== Stacl (Stac-like, isoform J) in Drosophila melanogaster [A0A0B4KEV7] ==

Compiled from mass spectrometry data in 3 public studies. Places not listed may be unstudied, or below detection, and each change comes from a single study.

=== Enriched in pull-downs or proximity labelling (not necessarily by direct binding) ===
• immunoprecipitates from synaptosome preparations of adult Drosophila melanogaster heads; anti-BRP immunoprecipitation vs IgG control: 14-fold (n=4)
• streptavidin pull-downs of biotinylated proteins from flies with pan-neuronal expression of TurboID-Rab2; active TurboID-Rab2 Q65L vs inactive TurboID-Rab2 S20N: 2.8-fold (n=4)
• anti-GFP pull-downs from salivary glands of third instar Drosophila melanogaster larvae; MIM-Emerald pull-down vs yw control pull-down: quantified only in MIM-Emerald (n=4)